## Homo sapiens TSPYL4 – Testis-specific Y-encoded-like protein 4

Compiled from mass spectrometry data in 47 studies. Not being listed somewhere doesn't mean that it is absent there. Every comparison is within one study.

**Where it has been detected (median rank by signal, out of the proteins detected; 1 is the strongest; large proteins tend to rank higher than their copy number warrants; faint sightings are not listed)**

- ovary: no. 1100 of 2300 (1 study)
- iPSC-derived neurons: no. 2600 of 6900 (3 studies, 1500 to 4500)
- thyroid: no. 1500 of 2200 (1 study)
- cerebral organoids: no. 2500 of 5300 (2 studies, 1000 to 4100)
- anus: no. 1800 of 2600 (1 study)
- induced neurons: no. 3700 of 7600 (3 studies, 2400 to 5400)
- 22Rv1 cells: no. 3400 of 6300 (4 studies, 2300 to 4300)
- ovarian tumor: no. 3400 of 6400 (1 study)
- medulloblastoma: no. 4000 of 8200 (1 study)
- medulloblastoma tumor: no. 4000 of 8300 (1 study)
- embryoid bodies: no. 3800 of 7200 (1 study)
- dentate gyrus: no. 3200 of 4900 (1 study)
- NCI-H2030 cells: no. 4200 of 6200 (1 study)
- foreskin fibroblasts: no. 4600 of 7200 (1 study)
- induced pluripotent stem cells: no. 4700 of 7500 (2 studies, 4600 to 4900)
- iPSC-derived neural cells: no. 5100 of 8300 (1 study)
- iPSC-derived dopaminergic neurons: no. 5500 of 8800 (1 study)
- LNCaP cells: no. 5700 of 8800 (1 study)
- lymphoma cell lines: no. 5800 of 9100 (1 study)
- RC-K8 cells: no. 5400 of 7800 (1 study)
- MAST109 cells: no. 5900 of 8700 (1 study)
- prefrontal cortex: no. 5800 of 8500 (1 study)
- 1321N1 cells: no. 6600 of 11000 (1 study)

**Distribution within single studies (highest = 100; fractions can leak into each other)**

- MCF7 cells 100, HCC1937 cells 93, LCC2 cells 75, HCC1954 cells 59, down to HCC1569 cells 33
- HCC1419 cells 100, MCF7 cells 68, BT-20 cells 40, CAL-51 cells 36, down to SUM149PT cells 24
- HCC1937 cells 100, SUM185PE cells 64, BT-549 cells 61, HCC1599 cells 54, down to HCC2157 cells 33
- SH-4 cells 100, G-361 cells 91, SK-MEL-1 cells 90, SK-MEL-3 cells 73, down to A375 cells 24
- COG-LL-402h cells 100, COG-LL-319h cells 85, PF-382 cells 82, MOLT-3 cells 81, down to ALL-PO cells 16

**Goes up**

- 22Rv1 prostate cancer cells vs benign RWPE-1 cells, both in MEM [human 22Rv1 prostate cancer cells vs human RWPE-1 benign prostate epithelial cells]: 2.6x (n=3)
- 14 days of differentiation (PBS) vs undifferentiated [human neural stem cells differentiated in culture for 14 days vs human neural stem cells in culture]: 1.9x (n=3)
- embryoid bodies vs iPSCs [embryoid bodies differentiated from human hi12 iPSCs vs human hi12 induced pluripotent stem cells]: 1.4x (n=3)
- MG132 (from 2 h after infection) vs no MG132, in vaccinia virus infection at 12 h [human HFFF-TERT fibroblasts]: 3.6x (n=3)
- DMAG-17 (3 days) vs untreated [proliferative early-passage human IMR90 lung fibroblasts]: 3.2x (n=3)
- 8 uM Bortezomib (4 h) vs untreated, proliferative cells [human IMR90 lung fibroblasts]: 1.9x (n=4)
- 8 uM Bortezomib (4 h) vs untreated, senescent cells [human IMR90 lung fibroblasts]: 1.9x (n=4)
- Ngn2-induced neurons (18 days) vs hiPSCs [human hiPSC-derived Ngn2-induced neurons vs human hiPSCs]: 2.7x (n=2)
- day 10 vs day 0 of neuronal differentiation [H9 human embryonic stem cells differentiating into induced neurons by NGN2 induction]: 1.4x (n=2)
- day 12 vs day 0 of neuronal differentiation [H9 human embryonic stem cells differentiating into induced neurons by NGN2 induction]: 1.6x (n=2)
- day 7 of neuronal induction vs undifferentiated iPSCs [human iPSC-derived cells carrying doxycycline-inducible NGN2, cultured feeder-free]: 4.6x (n=3)
- day 14 of neuronal induction vs undifferentiated iPSCs [human iPSC-derived cells carrying doxycycline-inducible NGN2, cultured feeder-free]: 4.8x (n=3)
- erdafitinib-resistant vs parental [human JMSU1 bladder cancer cells]: 2.1x (n=3)
- triciribine (24 h) vs DMSO (24 h) [human KASUMI-10 acute lymphoblastic leukemia cells]: 1.4x (n=4)
- large cell neuroendocrine carcinoma vs adenocarcinoma [early-stage non-small cell lung cancer tumours]: 1.5x (n=10)
- 3 nM carfilzomib (16 h) vs DMSO [human OPM2 multiple myeloma cells]: 2.4x (n=3)
- day 3 vs day 0 of neuronal induction, 2D culture [human ReNcell neural stem cells differentiated into neurons]: 1.7x (n=2)
- day 8 vs day 0 of neuronal induction, 2D culture [human ReNcell neural stem cells differentiated into neurons]: 1.5x (n=2)
- day 18 vs day 0 of neuronal induction, 2D culture [human ReNcell neural stem cells differentiated into neurons]: 1.6x (n=2)
- day 3 vs day 0 of neuronal induction, 3D culture [human ReNcell neural stem cells differentiated into neurons]: 2x (n=2); this study has 2 more such comparisons
- 12 h after enzymatic dissociation vs undissociated monolayer [human induced pluripotent stem cell-derived retinal pigment epithelium monolayers]: 1.6x (n=3)
- SW620 vs SW480 cells [human SW620 colorectal adenocarcinoma cells vs human SW480 colorectal adenocarcinoma cells]: 2.6x (n=3)

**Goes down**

- doxycycline-induced AFG3L2 E408Q vs uninduced (DMSO) [human HEK cells with inducible His-tagged AFG3L2]: 1.5x (n=5)
- acetaminophen plus interleukin-6 vs interleukin-6 alone [human HepG2 hepatoma cells]: 3.7x (n=3)
- diclofenac plus interleukin-6 vs interleukin-6 alone [human HepG2 hepatoma cells]: 2.5x (n=3)
- acetaminophen vs DMSO vehicle [human HepG2 hepatoma cells]: 7x (n=3)
- diclofenac vs DMSO vehicle [human HepG2 hepatoma cells]: 3x (n=3)
- vaccinia virus 6 h vs 18 h mock [human HFFF-TERT fibroblasts]: 1.6x (n=3)
- vaccinia virus 8 h vs 18 h mock [human HFFF-TERT fibroblasts]: 1.8x (n=3)
- vaccinia virus 12 h vs 18 h mock [human HFFF-TERT fibroblasts]: 1.8x (n=3)
- vaccinia virus 18 h vs 18 h mock [human HFFF-TERT fibroblasts]: 1.9x (n=3)
- vaccinia virus vs mock, both with AraC for 6 h [human HFFF-TERT fibroblasts]: 1.4x (n=3)
- narciclasine (24 h) vs DMSO [human HMC3 microglial cells]: 1.6x (n=3)
- Torin2 (24 h) vs DMSO [human HMC3 microglial cells]: 3.7x (n=3)
- serum starvation (0.01% FBS, 1 day) vs complete medium [proliferative early-passage human IMR90 lung fibroblasts]: 2.3x (n=3)
- HSV-1 (MOI 0.1, 5 days) vs mock infection [human iPSC-derived (KOLF2.1J) neurons differentiated for 21 days]: 2.7x (n=3)
- HSV-1 (MOI 1, 5 days) vs mock infection [human iPSC-derived (KOLF2.1J) neurons differentiated for 21 days]: 5.8x (n=3)
- compound T (48 h) vs DMSO [human LNCaP cells]: 2.6x (n=3)
- STARD7 shRNA knockdown vs control shRNA [human MCF7 breast cancer cells]: 1.8x (n=3)
- 5 uM brequinar (24 h) vs DMSO [human PaTu-8988T pancreatic cancer cells]: 1.4x (n=3)

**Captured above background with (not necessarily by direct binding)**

- AFG3L2-His pull-down vs cells without His-tagged bait [anti-His pull-downs from human HEK293T Flp-In T-REx cells after DSP cross-linking and digitonin lysis]: 2.7x (n=4)

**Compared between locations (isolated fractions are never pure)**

- HLE cells vs PH5CH hepatocytes [Homo sapiens]: 4x higher (n=3)
- PC3 vs 22RV1 cells, both vehicle controls in full medium [Homo sapiens]: quantified only in 22RV1 control (n=2)